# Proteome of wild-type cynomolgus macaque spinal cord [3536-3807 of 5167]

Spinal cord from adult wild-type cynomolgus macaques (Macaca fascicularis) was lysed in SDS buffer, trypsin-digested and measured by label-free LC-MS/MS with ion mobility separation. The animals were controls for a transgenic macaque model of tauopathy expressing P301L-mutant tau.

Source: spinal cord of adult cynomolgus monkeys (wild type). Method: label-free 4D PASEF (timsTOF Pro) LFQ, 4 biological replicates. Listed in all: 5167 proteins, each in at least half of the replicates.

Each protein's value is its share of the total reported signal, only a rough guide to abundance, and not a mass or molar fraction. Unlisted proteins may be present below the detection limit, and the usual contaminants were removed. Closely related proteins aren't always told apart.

gene,description,amount (ppm),found_in
EGM_18674,LanC-like protein 3,5.3,3/4
EGM_00187,"Solute carrier family 2, facilitated glucose transporter member 5",5.3,4/4
NTRK2,Tyrosine-protein kinase receptor,5.3,4/4
LRRC40,Leucine-rich repeat-containing protein 40,5.3,4/4
EGM_09440,Microtubule-associated protein 1S,5.3,4/4
EGM_04950,PDZ domain-containing protein,5.3,4/4
EGM_16624,Nidogen-2,5.3,4/4
SUB1,Activated RNA polymerase II transcriptional coactivator p15,5.3,3/4
A0A7N9CSI2,"Testis cDNA, clone: QtsA-17002, similar to human non-metastatic cells 7, protein expressed in(nucleoside-diphosphate kinase) (NME7), transcriptvariant 1",5.2,4/4
SCAI,Suppressor of cancer cell invasion,5.2,4/4
A0A8J8XNL2,"Testis cDNA clone: QtsA-13872, similar to human potassium inwardly-rectifying channel, subfamily J,member 16 (KCNJ16), transcript variant 3",5.2,4/4
HACD2,Very-long-chain (3R)-3-hydroxyacyl-CoA dehydratase,5.2,4/4
EGM_20371,Protein kinase domain-containing protein,5.2,4/4
EPB42,Erythrocyte membrane protein band 4.2,5.2,3/4
ISYNA1,Inositol-3-phosphate synthase 1,5.2,2/4
GIGYF2,GRB10 interacting GYF protein 2,5.2,4/4
A0A7N9CJ84,PDZ domain-containing protein,5.2,4/4
NCK1,NCK adaptor protein 1,5.2,4/4
PLCD4,"1-phosphatidylinositol 4,5-bisphosphate phosphodiesterase delta-4",5.2,4/4
MEMO1,Protein MEMO1,5.2,4/4
CAVIN2,Caveolae associated protein 2,5.2,4/4
ANKRD13D,Ankyrin repeat domain 13D,5.2,4/4
A0A8J8YG32,"Macaca fascicularis brain cDNA clone: QflA-19362, similar to human COMM domain containing 10 (COMMD10), mRNA, RefSeq: NM_016144.2",5.2,4/4
EGM_08589,"Citrate lyase subunit beta-like protein, mitochondrial",5.2,4/4
THOC2,THO complex subunit 2,5.2,4/4
C1orf50,Chromosome 1 open reading frame 50,5.1,4/4
EGM_02853,Uncharacterized protein,5.1,4/4
Q9GLY8,SEC7 domain-containing protein,5.1,4/4
ZFYVE27,Protrudin,5.1,4/4
EGM_00363,PID domain-containing protein,5.1,4/4
PTK2,non-specific protein-tyrosine kinase,5.1,4/4
EGM_02933,Peroxisomal targeting signal 1 receptor,5.1,3/4
DHDH,"Trans-1,2-dihydrobenzene-1,2-diol dehydrogenase",5.1,4/4
TARDBP,TAR DNA-binding protein 43,5.1,4/4
PPFIA1,PTPRF interacting protein alpha 1,5.1,4/4
EGM_04312,Metallo-beta-lactamase domain-containing protein,5.1,4/4
ELP4,Elongator complex protein 4,5.1,4/4
G8F4I7,Asc-type amino acid transporter 1,5.1,4/4
SESTD1,SEC14 and spectrin domain containing 1,5.1,4/4
ITPA,Inosine triphosphate pyrophosphatase,5.1,4/4
CRABP2,Cellular retinoic acid binding protein 2,5.1,4/4
EGM_12731,Thrombospondin type-1 domain-containing protein 7A,5,4/4
MRPS7,Mitochondrial ribosomal protein S7,5,4/4
OCRL,phosphoinositide 5-phosphatase,5,4/4
GPC1,Glypican 1,5,4/4
GABRA1,Gamma-aminobutyric acid receptor subunit alpha-1,5,4/4
EGM_06544,WDR5-like beta-propeller domain-containing protein,5,3/4
PCYT1A,choline-phosphate cytidylyltransferase,5,4/4
EGM_13284,CARMIL-like protein,5,4/4
EGM_05871,Transmembrane protein 9B,5,3/4
TFRC,Transferrin receptor protein 1,5,4/4
SMC1A,Structural maintenance of chromosomes 1A,5,4/4
EGM_14265,O-phosphoseryl-tRNA(Sec) selenium transferase,5,3/4
GRAMD2B,GRAM domain containing 2B,5,4/4
MTA2,Metastasis associated 1 family member 2,5,4/4
CSRP2,Cysteine and glycine rich protein 2,5,4/4
DMAC1,Distal membrane arm assembly component 1,5,3/4
CLSTN1,Calsyntenin 1,4.9,4/4
EGM_09745,PID domain-containing protein,4.9,4/4
SULT1A1,Sulfotransferase 1A1,4.9,4/4
FBXL15,F-box and leucine rich repeat protein 15,4.9,4/4
EGM_14898,Lysophosphatidylcholine acyltransferase 1,4.9,4/4
MNDA,Myeloid cell nuclear differentiation antigen,4.9,4/4
WDR41,WD repeat domain 41,4.9,4/4
GLYR1,Cytokine-like nuclear factor N-PAC,4.9,4/4
EGM_09050,Mitochondrial import inner membrane translocase subunit,4.9,4/4
TRAPPC13,Trafficking protein particle complex subunit 13,4.9,4/4
MAP3K5,mitogen-activated protein kinase kinase kinase,4.9,4/4
EGM_05008,S5 DRBM domain-containing protein,4.9,3/4
COX17,Cytochrome c oxidase copper chaperone COX17,4.9,4/4
A0A2K5X0T4,Phospholipid scramblase,4.9,3/4
MRPL37,Mitochondrial ribosomal protein L37,4.9,4/4
PLEKHA6,Pleckstrin homology domain containing A6,4.9,4/4
EGM_00273,Ig-like domain-containing protein,4.9,4/4
RBMXL1,RBMX like 1,4.8,4/4
TDRKH,Tudor and KH domain containing,4.8,4/4
RGMA,Repulsive guidance molecule A,4.8,3/4
HID1,HID1 domain containing,4.8,4/4
EGM_15506,leucine--tRNA ligase,4.8,4/4
EGM_01171,Ubiquitin-like domain-containing protein,4.8,4/4
LARS2,leucine--tRNA ligase,4.8,4/4
EGM_02275,DDRGK domain-containing protein 1,4.8,3/4
EGM_05055,Large ribosomal subunit protein eL31,4.8,4/4
HAAO,"3-hydroxyanthranilate 3,4-dioxygenase",4.8,4/4
CCDC50,Coiled-coil domain containing 50,4.8,4/4
EGM_06398,SRP54-type proteins GTP-binding domain-containing protein,4.8,4/4
TUBGCP2,Gamma-tubulin complex component,4.8,4/4
EGM_04669,Sorting nexin-17,4.8,4/4
EGM_20970,glutathione transferase,4.8,4/4
ITPKA,Kinase,4.8,4/4
NTRK3,NT-3 growth factor receptor,4.8,3/4
EGM_07825,MitoNEET-related protein 2,4.7,4/4
GAREM1,GRB2 associated regulator of MAPK1 subtype 1,4.7,3/4
A0A2K5X756,RRM domain-containing protein,4.7,4/4
EGM_17854,Tumor endothelial marker 7-related protein,4.7,4/4
DUSP23,Dual specificity phosphatase 23,4.7,4/4
EGM_13644,Cell division cycle 5-like protein,4.7,4/4
EGM_03120,Tyrosine--tRNA ligase,4.7,4/4
OCIAD1,OCIA domain containing 1,4.7,4/4
EGM_16294,Protein unc-45-like protein A,4.7,4/4
SGSM1,Small G protein signaling modulator 1,4.7,4/4
VTI1A,Vesicle transport through interaction with t-SNAREs 1A,4.7,4/4
CIAO2B,Cytosolic iron-sulfur assembly component 2B,4.7,4/4
COMMD4,COMM domain containing 4,4.7,4/4
HECW1,HECT-type E3 ubiquitin transferase,4.7,4/4
MRPL14,Mitochondrial ribosomal protein L14,4.6,4/4
NAT14,Probable N-acetyltransferase 14,4.6,3/4
DGKQ,Diacylglycerol kinase,4.6,4/4
PIKFYVE,1-phosphatidylinositol-3-phosphate 5-kinase,4.6,4/4
KANK1,KN motif and ankyrin repeat domains 1,4.6,4/4
A0A805QYG0,Tubulin alpha chain,4.6,4/4
SCYL2,SCY1 like pseudokinase 2,4.6,4/4
MGMT,Methylated-DNA--protein-cysteine methyltransferase,4.6,4/4
CSNK1A1,Casein kinase 1 alpha 1,4.6,4/4
EGM_12866,PNPLA domain-containing protein,4.6,3/4
TPD52L1,TPD52 like 1,4.6,4/4
EGM_11282,Mitochondrial Rho GTPase 2,4.6,4/4
SLC30A9,"Proton-coupled zinc antiporter SLC30A9, mitochondrial",4.6,4/4
MRPS18B,Small ribosomal subunit protein mS40,4.6,3/4
COG4,Conserved oligomeric Golgi complex subunit 4,4.6,4/4
RPL24,Large ribosomal subunit protein eL24,4.6,4/4
EGM_07232,Alpha-2-antiplasmin,4.6,3/4
NDUFAF1,"Complex I intermediate-associated protein 30, mitochondrial",4.6,4/4
DOCK11,Dedicator of cytokinesis 11,4.6,4/4
EGM_10011,Ig-like domain-containing protein,4.6,4/4
AAMP,Angio associated migratory cell protein,4.6,4/4
TRIM46,Tripartite motif containing 46,4.5,3/4
MRPL22,Large ribosomal subunit protein uL22m,4.5,3/4
EGM_01715,"28S ribosomal protein S14, mitochondrial",4.5,4/4
NDE1,NudE neurodevelopment protein 1,4.5,4/4
SLC25A27,Solute carrier family 25 member 27,4.5,3/4
CTBP2,C-terminal binding protein 2,4.5,4/4
EGM_18096,Leucine-rich repeat-containing protein 20,4.5,4/4
MYO9A,Myosin IXA,4.5,4/4
UBL5,Ubiquitin-like protein 5,4.5,4/4
STAU1,Staufen double-stranded RNA binding protein 1,4.5,4/4
ADCY9,Adenylate cyclase 9,4.5,4/4
SF1,Splicing factor 1,4.5,4/4
UBA2,Ubiquitin like modifier activating enzyme 2,4.5,4/4
EGM_02674,MICAL-like protein 1,4.5,4/4
EGM_08669,Tubulin beta chain,4.5,3/4
EGM_01147,FAD synthase,4.5,4/4
EGM_18811,Protein FAM120C,4.5,4/4
EGM_04202,Protein FAM126B,4.5,4/4
EGM_15429,Receptor expression-enhancing protein,4.5,4/4
EGM_13883,J domain-containing protein,4.5,4/4
MFN1,Mitofusin 1,4.5,4/4
EGM_04533,Thymidylate kinase-like domain-containing protein,4.5,4/4
EGM_00649,Cytochrome c oxidase assembly factor 7,4.5,4/4
HCCS,Holocytochrome c-type synthase,4.5,4/4
CMIP,C-Maf inducing protein,4.5,4/4
GAB1,GRB2 associated binding protein 1,4.4,4/4
CTTNBP2,Cortactin-binding protein 2,4.4,4/4
EGM_08162,Nuclear pore complex protein Nup85,4.4,4/4
EGM_11274,Large ribosomal subunit protein bL28m,4.4,4/4
P2RY12,P2Y purinoceptor 12,4.4,4/4
SRSF4,Serine and arginine rich splicing factor 4,4.4,4/4
VPS8,VPS8 subunit of CORVET complex,4.4,4/4
CAV2,Caveolin,4.4,4/4
APOB,Apolipoprotein B,4.4,4/4
EGM_16603,Nuclear export mediator factor NEMF,4.4,4/4
AKTIP,AKT-interacting protein,4.4,4/4
EGM_02288,Interferon beta promoter stimulator protein 1,4.4,4/4
MRPS30,Mitochondrial ribosomal protein S30,4.4,4/4
SRSF10,Serine and arginine rich splicing factor 10,4.4,4/4
ZFYVE1,Zinc finger FYVE-type containing 1,4.4,4/4
DDX3Y,RNA helicase,4.4,4/4
MRPL4,Mitochondrial ribosomal protein L4,4.4,3/4
G7NWW5,"Macaca fascicularis brain cDNA clone: QtrA-15302, similar to human U5 snRNP-specific 40 kDa protein (hPrp8-binding)(HPRP8BP), mRNA, RefSeq: NM_004814.1",4.4,4/4
TAP1,ABC-type antigen peptide transporter,4.4,3/4
PARVA,Parvin alpha,4.4,4/4
LMBRD1,Lysosomal cobalamin transport escort protein LMBD1,4.4,3/4
EGM_14201,VPS10 domain-containing receptor SorCS2,4.4,4/4
EGM_13972,Heme-binding protein 2,4.4,3/4
MED8,Elongation of very long chain fatty acids protein,4.4,4/4
EGM_16877,non-specific serine/threonine protein kinase,4.4,4/4
EGM_02279,Mahogany-like protein,4.4,4/4
ABCB6,ATP-binding cassette sub-family B member 6,4.4,4/4
SYT12,Synaptotagmin 12,4.4,3/4
NUP54,Nucleoporin 54,4.3,4/4
RETREG1,Reticulophagy regulator 1,4.3,4/4
DGKH,Diacylglycerol kinase,4.3,3/4
DEK,DEK proto-oncogene,4.3,4/4
A0A7N9CVG3,"Testis cDNA, clone: QtsA-17682, similar to human growth hormone inducible transmembrane protein (GHITM),mRNA, RefSeq: NM_014394.1",4.3,3/4
NUCB1,Nucleobindin 1,4.3,4/4
EGM_14094,Laminin subunit alpha-4,4.3,4/4
HDHD3,Haloacid dehalogenase-like hydrolase domain-containing protein 3,4.3,4/4
SBF2,SET binding factor 2,4.3,4/4
MAP3K7,Mitogen-activated protein kinase kinase kinase 7,4.3,4/4
MGRN1,E3 ubiquitin-protein ligase,4.3,4/4
EGM_03747,Anaphase-promoting complex subunit 7,4.3,4/4
TMCC2,Transmembrane and coiled-coil domain family 2,4.3,4/4
EGM_09478,Chondroitin sulfate proteoglycan 3,4.3,4/4
EGM_02440,Claudin,4.3,4/4
LSM4,U6 snRNA-associated Sm-like protein LSm4,4.3,4/4
LAMB1,Laminin subunit beta 1,4.3,4/4
OGFOD3,2-oxoglutarate and iron dependent oxygenase domain containing 3,4.3,4/4
SLMAP,Sarcolemma associated protein,4.3,4/4
ALPL,Alkaline phosphatase,4.3,4/4
SIGMAR1,Sigma non-opioid intracellular receptor 1,4.3,3/4
PTEN,"Phosphatidylinositol 3,4,5-trisphosphate 3-phosphatase and dual-specificity protein phosphatase PTEN",4.3,4/4
HOMER2,Homer scaffold protein 2,4.3,4/4
EGM_06068,Teneurin transmembrane protein 4,4.3,4/4
EGM_08317,Exportin-4,4.3,4/4
EGM_18305,Armadillo-like helical domain-containing protein,4.3,3/4
EGM_17370,"Hydroxyacid-oxoacid transhydrogenase, mitochondrial",4.2,3/4
EGM_03564,Plexin D1,4.2,3/4
EGM_07258,Tax interaction protein 1,4.2,4/4
SRRT,Arsenite-resistance protein 2,4.2,3/4
SPCS3,Signal peptidase complex subunit 3,4.2,4/4
EFR3B,EFR3 homolog B,4.2,4/4
VPS37B,VPS37B subunit of ESCRT-I,4.2,4/4
EGM_10867,Ubiquitin carboxyl-terminal hydrolase,4.2,3/4
PANK2,Pantothenate kinase 3,4.2,4/4
ZDHHC5,Palmitoyltransferase,4.2,4/4
CYP51A1,Lanosterol 14-alpha demethylase,4.2,4/4
DCAF8,DDB1 and CUL4 associated factor 8,4.2,4/4
EGM_20837,Ovarian carcinoma immunoreactive antigen-like protein,4.2,4/4
ANP32B,Acidic leucine-rich nuclear phosphoprotein 32 family member,4.2,4/4
EGM_04298,60S ribosomal protein L37a,4.2,4/4
EGM_20241,MACPF domain-containing protein,4.2,3/4
LTN1,E3 ubiquitin-protein ligase listerin,4.2,3/4
SLC6A7,Transporter,4.2,3/4
RB1CC1,RB1 inducible coiled-coil 1,4.2,4/4
EGM_13759,Opioid growth factor receptor (OGFr) conserved domain-containing protein,4.2,4/4
NCK2,Cytoplasmic protein,4.2,4/4
EGM_14553,Netrin receptor UNC5,4.1,3/4
BSDC1,BSD domain containing 1,4.1,4/4
EGM_04292,Peroxisomal trans-2-enoyl-CoA reductase,4.1,3/4
CAMSAP1,Calmodulin regulated spectrin associated protein 1,4.1,4/4
Mafa-B,B protein,4.1,4/4
EGM_07120,Queuosine 5-phosphate N-glycosylase/hydrolase,4.1,4/4
EGM_02317,Thioredoxin domain-containing protein 13,4.1,4/4
CDR2L,Cerebellar degeneration related protein 2 like,4.1,4/4
NRAS,"NRAS proto-oncogene, GTPase",4.1,4/4
CACNA1A,Voltage-dependent P/Q-type calcium channel subunit alpha,4.1,4/4
EGM_01935,Putative aminopeptidase NPEPL1,4.1,4/4
DHX30,RNA helicase,4.1,4/4
OLFM1,Olfactomedin 1,4.1,4/4
CSNK2B,Casein kinase II subunit beta,4.1,3/4
DGKE,Diacylglycerol kinase,4.1,4/4
VPS9D1,VPS9 domain containing 1,4.1,4/4
HCN4,Hyperpolarization activated cyclic nucleotide gated potassium channel 4,4.1,4/4
UFSP2,"Testis cDNA, clone: QtsA-20261, similar to human hypothetical protein FLJ11200 (FLJ11200)",4.1,4/4
DTX3,E3 ubiquitin-protein ligase,4.1,4/4
HSDL1,Hydroxysteroid dehydrogenase like 1,4,3/4
RAB33A,"RAB33A, member RAS oncogene family",4,4/4
CDKL5,Cyclin dependent kinase like 5,4,4/4
WDR26,WD repeat domain 26,4,4/4
PET100,PET100 cytochrome c oxidase chaperone,4,3/4
MAP7,Microtubule associated protein 7,4,4/4
POGLUT1,Protein O-glucosyltransferase 1,4,4/4
COMMD3,COMM domain-containing protein 3,4,4/4
MINDY2,Ubiquitin carboxyl-terminal hydrolase,4,3/4
EGM_18278,Stearoyl-CoA 9-desaturase,4,4/4
PCDH9,Protocadherin 9,4,4/4
EGM_11635,BolA-like protein 2,4,3/4
LDB3,LIM domain binding 3,4,4/4
EGM_08620,Collagen IV NC1 domain-containing protein,4,4/4
ITPR2,"Inositol 1,4,5-trisphosphate receptor",3.9,4/4
OSGIN1,Oxidative stress induced growth inhibitor 1,3.9,3/4
A0A2K5UV65,WNK lysine deficient protein kinase 2,3.9,4/4
EGM_14871,Sorbin and SH3 domain-containing protein 2,3.9,4/4
EGM_16278,AP complex mu/sigma subunit domain-containing protein,3.9,3/4
DCTN5,Dynactin subunit 5,3.9,4/4
EGM_11291,Hydroxyacylglutathione hydrolase C-terminal domain-containing protein,3.9,3/4
G7PWD6,Rho-GAP domain-containing protein,3.9,4/4
PCDH7,Protocadherin 7,3.9,4/4
SEC16A,Protein transport protein sec16,3.9,4/4
SUN2,Sad1 and UNC84 domain containing 2,3.9,4/4
LDAH,Lipid droplet-associated hydrolase,3.9,4/4
DAP3,Small ribosomal subunit protein mS29,3.9,4/4